**C24B9.3 (VWFA domain-containing protein), Caenorhabditis elegans [O76430]**

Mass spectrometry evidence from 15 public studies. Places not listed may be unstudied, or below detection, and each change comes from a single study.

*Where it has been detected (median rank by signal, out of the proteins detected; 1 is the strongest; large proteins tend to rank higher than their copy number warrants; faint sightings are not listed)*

intestine  #870 of 2100 (1 study)
young adult  #1700 of 5200 (2 studies, 1600 to 1800)
whole body  #1900 of 5100 (4 studies, 1300 to 2200)
whole organism  #1900 of 3800 (3 studies, 1200 to 2400)
whole animal  #2500 of 5000 (3 studies, 2400 to 2700)

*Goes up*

metformin (100 mM) vs untreated, in wild-type worms, in whole wild-type Caenorhabditis elegans worms grown on E. coli: 1.6× (n=3)

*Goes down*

day 6 vs day 0, wild type, in insoluble protein aggregates from Caenorhabditis elegans: quantified only in wt D0 (n=3)
day 5 vs day 1 of adulthood, wild type, in whole adult C. elegans worms: 1.9× (n=4)
day 15 vs day 1 of adulthood, wild type, in whole adult C. elegans worms: quantified only in WT day 1 (n=4)
ncl-1 RNAi vs control RNAi at adult day 2, in whole adult Caenorhabditis elegans worms fed E. coli HT115: 1.7× (n=5)
adult day 12 vs adult day 2, both control RNAi, in whole adult Caenorhabditis elegans worms fed E. coli HT115: 3.2× (n=5)
cisplatin (300 ug/ml, 6 h) vs untreated, in sek-1 mutants, in 1-day-old adult Caenorhabditis elegans sek-1 mutant worms: 1.8× (n=4)

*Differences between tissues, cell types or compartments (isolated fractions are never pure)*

gonad vs intestine, single-worm tissue, in Caenorhabditis elegans: quantified only in intestine, 1 worm (n=6)
gonad vs intestine, tissue pooled from five worms, in Caenorhabditis elegans: 27× lower (n=4)
gonad vs intestine, in Caenorhabditis elegans: 14× lower (n=3)